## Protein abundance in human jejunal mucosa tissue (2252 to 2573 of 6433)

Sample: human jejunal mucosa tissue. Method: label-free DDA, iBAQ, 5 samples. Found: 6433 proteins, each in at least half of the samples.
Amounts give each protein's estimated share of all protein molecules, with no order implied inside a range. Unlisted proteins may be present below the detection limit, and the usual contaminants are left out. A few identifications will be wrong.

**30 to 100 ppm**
Symbol	Name
ACOT9	Acyl-coenzyme A thioesterase 9, mitochondrial
BLVRA	Biliverdin reductase A
CALU	Calumenin
CARS2	Probable cysteine--tRNA ligase, mitochondrial
CASK	Peripheral plasma membrane protein CASK
CCDC22	Coiled-coil domain-containing protein 22
CD99	CD99 antigen
CDS2	Phosphatidate cytidylyltransferase 2
CFAP20	Cilia- and flagella-associated protein 20
CHTOP	Chromatin target of PRMT1 protein
CLTA	Clathrin light chain A
CSDE1	Cold shock domain-containing protein E1
CTTN	Src substrate cortactin
DDX21	Nucleolar RNA helicase 2
DFFA	DNA fragmentation factor subunit alpha
Dynll1	Dynein light chain 1, cytoplasmic
EIF4EBP1	Eukaryotic translation initiation factor 4E-binding protein 1
EMC1	ER membrane protein complex subunit 1
GOLT1B	Vesicle transport protein GOT1B
GSK3A	Glycogen synthase kinase-3 alpha
HCFC1	Host cell factor 1
HDDC2	5'-deoxynucleotidase HDDC2
HIKESHI	Protein Hikeshi
HLA-DPA1	HLA class II histocompatibility antigen, DP alpha 1 chain
LRG1	Leucine-rich alpha-2-glycoprotein
LRRC31	Leucine-rich repeat-containing protein 31
M6PR	Cation-dependent mannose-6-phosphate receptor
MCEE	Methylmalonyl-CoA epimerase, mitochondrial
MCRIP2	MAPK regulated corepressor interacting protein 2
MGMT	Methylated-DNA--protein-cysteine methyltransferase
MIX23	Protein MIX23
MRPS14	Small ribosomal subunit protein uS14m
MYLK	Myosin light chain kinase, smooth muscle
NCBP1	Nuclear cap-binding protein subunit 1
OXA1L	Mitochondrial inner membrane protein OXA1L
PIN1	Peptidyl-prolyl cis-trans isomerase NIMA-interacting 1
PLA2G12B	Group XIIB secretory phospholipase A2-like protein
PLLP	Plasmolipin
POF1B	Protein POF1B
Ppp1ca	Serine/threonine-protein phosphatase PP1-alpha catalytic subunit
Ppp4c	Serine/threonine-protein phosphatase 4 catalytic subunit
PTGR3	Prostaglandin reductase 3
PXN	Paxillin
RANGAP1	Ran GTPase-activating protein 1
RBM4	RNA-binding protein 4
S100P	Protein S100-P
SEPTIN1	Septin-1
SF3B2	Splicing factor 3B subunit 2
Smu1	WD40 repeat-containing protein SMU1
TES	Testin
TMEM19	Transmembrane protein 19
UBA2	SUMO-activating enzyme subunit 2
UBE2R2	Ubiquitin-conjugating enzyme E2 R2
VAMP2	Vesicle-associated membrane protein 2

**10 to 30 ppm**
Symbol	Name
ABCF3	ATP-binding cassette sub-family F member 3
ABO	Histo-blood group ABO system transferase
ABRAXAS2	BRISC complex subunit Abraxas 2
ADGRG7	Adhesion G-protein coupled receptor G7
ADRM1	Proteasomal ubiquitin receptor ADRM1
ALG5	Dolichyl-phosphate beta-glucosyltransferase
AP3M1	AP-3 complex subunit mu-1
APOD	Apolipoprotein D
APOOL	MICOS complex subunit MIC27
APPL1	DCC-interacting protein 13-alpha
ARHGEF16	Rho guanine nucleotide exchange factor 16
ARL8A	ADP-ribosylation factor-like protein 8A
ARMT1	Damage-control phosphatase ARMT1
ASF1A	Histone chaperone ASF1A
ASPSCR1	Tether containing UBX domain for GLUT4
ATG5	Autophagy protein 5
ATG7	Ubiquitin-like modifier-activating enzyme ATG7
ATP5IF1	ATPase inhibitor, mitochondrial
ATP6AP1	V-type proton ATPase subunit S1
ATP6V0D1	V-type proton ATPase subunit d 1
ATP6V1H	V-type proton ATPase subunit H
ATP8B1	Phospholipid-transporting ATPase IC
ATPAF2	ATP synthase mitochondrial F1 complex assembly factor 2
BCAT2	Branched-chain-amino-acid aminotransferase, mitochondrial
BCL2L13	Bcl-2-like protein 13
BEST4	Bestrophin-4
BPGM	Bisphosphoglycerate mutase
Btf3l4	Transcription factor BTF3 homolog 4
Bud31	Protein BUD31 homolog
Bzw1	eIF5-mimic protein 2
C11orf98	Uncharacterized protein C11orf98
C2orf88	Small membrane A-kinase anchor protein
C9orf40	Uncharacterized protein C9orf40
CARMIL1	F-actin-uncapping protein LRRC16A
CARS1	Cysteine--tRNA ligase, cytoplasmic
CAST	Calpastatin
CAVIN2	Caveolae-associated protein 2
CBX5	Chromobox protein homolog 5
CD58	Lymphocyte function-associated antigen 3
CDV3	Protein CDV3 homolog
CELF1	CUGBP Elav-like family member 1
CHMP3	Charged multivesicular body protein 3
CHMP6	Charged multivesicular body protein 6
CHST5	Carbohydrate sulfotransferase 5
CLEC3B	Tetranectin
CLPTM1	Putative lipid scramblase CLPTM1
CNP	2',3'-cyclic-nucleotide 3'-phosphodiesterase
COL14A1	Collagen alpha-1(XIV) chain
Cops2	COP9 signalosome complex subunit 2
COPS3	COP9 signalosome complex subunit 3
CPNE6	Copine-6
CROT	Peroxisomal carnitine O-octanoyltransferase
CSK	Tyrosine-protein kinase CSK
CTBP2	C-terminal-binding protein 2
CTSC	Dipeptidyl peptidase 1
CYB5R1	NADH-cytochrome b5 reductase 1
CYP20A1	Cytochrome P450 20A1
DDX42	ATP-dependent RNA helicase DDX42
DNAJA3	DnaJ homolog subfamily A member 3, mitochondrial
DNAJC8	DnaJ homolog subfamily C member 8
DTYMK	Thymidylate kinase
ECPAS	Proteasome adapter and scaffold protein ECM29
EDC4	Enhancer of mRNA-decapping protein 4
Edf1	Endothelial differentiation-related factor 1
Eif1ax/Eif1a	Eukaryotic translation initiation factor 1A, X-chromosomal
EIF3H	Eukaryotic translation initiation factor 3 subunit H
ENPP7	Ectonucleotide pyrophosphatase/phosphodiesterase family member 7
ENSA	Alpha-endosulfine
ENTPD1	Ectonucleoside triphosphate diphosphohydrolase 1
EPB41L2	Band 4.1-like protein 2
EPN1	Epsin-1
ERAP2	Endoplasmic reticulum aminopeptidase 2
EXOSC9	Exosome complex component RRP45
FAAH	Fatty-acid amide hydrolase 1
FAM3B	Protein FAM3B
FAM3D	Protein FAM3D
FBLIM1	Filamin-binding LIM protein 1
Fbll1	RNA 2'-O-methyltransferase FBLL1
FCSK	L-fucose kinase
FDXR	NADPH:adrenodoxin oxidoreductase, mitochondrial
FEN1	Flap endonuclease 1
FERMT2	Fermitin family homolog 2
FHL2	Four and a half LIM domains protein 2
FMO5	Flavin-containing monooxygenase 5
GCLM	Glutamate--cysteine ligase regulatory subunit
GIMAP1	GTPase IMAP family member 1
GIMAP4	GTPase IMAP family member 4
GIP	Gastric inhibitory polypeptide
GMFG	Glia maturation factor gamma
GMPS	GMP synthase [glutamine-hydrolyzing]
Gng2	Guanine nucleotide-binding protein G(I)/G(S)/G(O) subunit gamma-2
GPX3	Glutathione peroxidase 3
GTF2I	General transcription factor II-I
GUK1	Guanylate kinase
GYS1	Glycogen [starch] synthase, muscle
H2ac20/Hist2h2aa1	Histone H2A type 2-C
H2bu2/H2bc26	H2B.U histone 2
HCLS1	Hematopoietic lineage cell-specific protein
HDDC3	Guanosine-3',5'-bis(diphosphate) 3'-pyrophosphohydrolase MESH1
HIP1R	Huntingtin-interacting protein 1-related protein
HK1	Hexokinase-1
HMOX2	Heme oxygenase 2
IAH1	Isoamyl acetate-hydrolyzing esterase 1 homolog
IFT25	Intraflagellar transport protein 25 homolog
IMPA2	Inositol monophosphatase 2
IMPDH2	Inosine-5'-monophosphate dehydrogenase 2
IPO7	Importin-7
IPO9	Importin-9
KNG1	Kininogen-1
KRTCAP3	Keratinocyte-associated protein 3
LANCL2	LanC-like protein 2
LHPP	Phospholysine phosphohistidine inorganic pyrophosphate phosphatase
LMO7	LIM domain only protein 7
LNPK	Endoplasmic reticulum junction formation protein lunapark
LPGAT1	Acyl-CoA:lysophosphatidylglycerol acyltransferase 1
LSM1	U6 snRNA-associated Sm-like protein LSm1
LYPLAL1	Lysophospholipase-like protein 1
MAP2K1	Dual specificity mitogen-activated protein kinase kinase 1
MCM7	DNA replication licensing factor MCM7
MDP1	Magnesium-dependent phosphatase 1
MECP2	Methyl-CpG-binding protein 2
METTL26	Methyltransferase-like 26
MON1A	Vacuolar fusion protein MON1 homolog A
MOV10	Helicase MOV-10
MRI1	Methylthioribose-1-phosphate isomerase
MRPL13	Large ribosomal subunit protein uL13m
MRPL19	Large ribosomal subunit protein bL19m
MRPL22	Large ribosomal subunit protein uL22m
MRPL42	Large ribosomal subunit protein mL42
MRPL50	Large ribosomal subunit protein mL50
MRPL9	Large ribosomal subunit protein bL9m
MRPS18A	Large ribosomal subunit protein mL66
MRPS23	Small ribosomal subunit protein mS23
MRPS25	Small ribosomal subunit protein mS25
MRRF	Ribosome-recycling factor, mitochondrial
MT-ND5	NADH-ubiquinone oxidoreductase chain 5
MTX2	Metaxin-2
MVD	Diphosphomevalonate decarboxylase
MYO1E	Unconventional myosin-Ie
MYO5B	Unconventional myosin-Vb
Naca	Nascent polypeptide-associated complex subunit alpha, muscle-specific form
NCOA6	Nuclear receptor coactivator 6
NDUFAF2	NADH dehydrogenase [ubiquinone] 1 alpha subcomplex assembly factor 2
NECAP2	Adaptin ear-binding coat-associated protein 2
NECTIN2	Nectin-2
NEU1	Sialidase-1
NME6	Nucleoside diphosphate kinase 6
NOP9	Nucleolar protein 9
NPC2	NPC intracellular cholesterol transporter 2
NUDC	Nuclear migration protein nudC
NUDT9	ADP-ribose pyrophosphatase, mitochondrial
NUMA1	Nuclear mitotic apparatus protein 1
PAK1	Serine/threonine-protein kinase PAK 1
PDK1	[Pyruvate dehydrogenase (acetyl-transferring)] kinase isozyme 1, mitochondrial
PDLIM4	PDZ and LIM domain protein 4
PDLIM7	PDZ and LIM domain protein 7
PEA15	Astrocytic phosphoprotein PEA-15
PECR	Peroxisomal trans-2-enoyl-CoA reductase
PGGT1B	Geranylgeranyl transferase type-1 subunit beta
PGLYRP2	N-acetylmuramoyl-L-alanine amidase
PHF5A	PHD finger-like domain-containing protein 5A
PIGS	GPI-anchor transamidase component PIGS
Pigu	GPI-anchor transamidase component PIGU
PKN2	Serine/threonine-protein kinase N2
PLEKHS1	Pleckstrin homology domain-containing family S member 1
PLPP1	Phospholipid phosphatase 1
PLS3	Plastin-3
PMPCA	Mitochondrial-processing peptidase subunit alpha
PNPT1	Polyribonucleotide nucleotidyltransferase 1, mitochondrial
PPIH	Peptidyl-prolyl cis-trans isomerase H
PPME1	Protein phosphatase methylesterase 1
PPOX	Protoporphyrinogen oxidase
PPT1	Palmitoyl-protein thioesterase 1
PRMT5	Protein arginine N-methyltransferase 5
PRPF8	Pre-mRNA-processing-splicing factor 8
PRPS2	Ribose-phosphate pyrophosphokinase 2
Psmc1	26S proteasome regulatory subunit 4
PTPN6	Tyrosine-protein phosphatase non-receptor type 6
QTRT1	Queuine tRNA-ribosyltransferase catalytic subunit 1
RAB27A	Ras-related protein Rab-27A
RABL3	Rab-like protein 3
Rap2b	Ras-related protein Rap-2b
Rbbp4	Histone-binding protein RBBP4
RBM42	RNA-binding protein 42
RBP1	Retinol-binding protein 1
Rbx1	E3 ubiquitin-protein ligase RBX1
RCC2	Protein RCC2
RDH11	Retinol dehydrogenase 11
RDH13	Retinol dehydrogenase 13
RGN	Regucalcin
RHBDD1	Rhomboid-related protein 4
RO60	RNA-binding protein RO60
RPIA	Ribose-5-phosphate isomerase
Rps29	Small ribosomal subunit protein uS14
RWDD1	RWD domain-containing protein 1
S100b	Protein S100-B
SARG	Specifically androgen-regulated gene protein
SCGN	Secretagogin
SCRN1	Secernin-1
SDCBP2	Syntenin-2
SDF4	45 kDa calcium-binding protein
SDR39U1	Epimerase family protein SDR39U1
SEC16B	Protein transport protein Sec16B
SEH1L	Nucleoporin SEH1
SELENOO	Protein adenylyltransferase SelO, mitochondrial
Selenot	Thioredoxin reductase-like selenoprotein T
SERPINF1	Pigment epithelium-derived factor
SERPING1	Plasma protease C1 inhibitor
SF3B5	Splicing factor 3B subunit 5
SFT2D3	Vesicle transport protein SFT2C
SGPL1	Sphingosine-1-phosphate lyase 1
SGTA	Small glutamine-rich tetratricopeptide repeat-containing protein alpha
SH2B1	SH2B adapter protein 1
SHC1	SHC-transforming protein 1
SLC15A1	Solute carrier family 15 member 1
SLC25A46	Mitochondrial outer membrane protein SLC25A46
SLC2A1	Solute carrier family 2, facilitated glucose transporter member 1
SLC30A1	Proton-coupled zinc antiporter SLC30A1
SMDT1	Essential MCU regulator, mitochondrial
SNF8	Vacuolar-sorting protein SNF8
SNRPA	U1 small nuclear ribonucleoprotein A
SNX4	Sorting nexin-4
SOWAHA	Ankyrin repeat domain-containing protein SOWAHA
SPRYD4	SPRY domain-containing protein 4
SRP54	Signal recognition particle subunit SRP54
SRRM2	Serine/arginine repetitive matrix protein 2
Srsf5	Serine/arginine-rich splicing factor 5
STAMBP	STAM-binding protein
STMN1	Stathmin
STX12	Syntaxin-12
STXBP3	Syntaxin-binding protein 3
SULT1A2	Sulfotransferase 1A2
TBCD	Tubulin-specific chaperone D
TBL2	Transducin beta-like protein 2
THUMPD1	THUMP domain-containing protein 1
TIMM8B	Mitochondrial import inner membrane translocase subunit Tim8 B
TIMM9	Mitochondrial import inner membrane translocase subunit Tim9
TM9SF4	Transmembrane 9 superfamily member 4
TMEM222	Transmembrane protein 222
TNXB	Tenascin-X
TOM1L1	TOM1-like protein 1
TOMM20	Mitochondrial import receptor subunit TOM20 homolog
TOR1AIP1	Torsin-1A-interacting protein 1
TOR1AIP2	Torsin-1A-interacting protein 2
TOR4A	Torsin-4A
TPP2	Tripeptidyl-peptidase 2
TRADD	Tumor necrosis factor receptor type 1-associated DEATH domain protein
TREH	Trehalase
TRIM3	Tripartite motif-containing protein 3
TSFM	Elongation factor Ts, mitochondrial
UBA3	NEDD8-activating enzyme E1 catalytic subunit
UBAC2	Ubiquitin-associated domain-containing protein 2
Ube2d1	Ubiquitin-conjugating enzyme E2 D1
Ube2g2	Ubiquitin-conjugating enzyme E2 G2
UBR4	E3 ubiquitin-protein ligase UBR4
UBXN4	UBX domain-containing protein 4
UCHL5	Ubiquitin carboxyl-terminal hydrolase isozyme L5
UPF1	Regulator of nonsense transcripts 1
UQCC2	Ubiquinol-cytochrome c reductase complex assembly factor 2
USP9X	Ubiquitin carboxyl-terminal hydrolase 9X
VPS51	Vacuolar protein sorting-associated protein 51 homolog
VWA1	von Willebrand factor A domain-containing protein 1
WASH3P/WASH2P/WASHC1	Putative WAS protein family homolog 3
WASL	Actin nucleation-promoting factor WASL
YIPF4	Protein YIPF4
YKT6	Synaptobrevin homolog YKT6
ZMPSTE24	CAAX prenyl protease 1 homolog
ZNF207	BUB3-interacting and GLEBS motif-containing protein ZNF207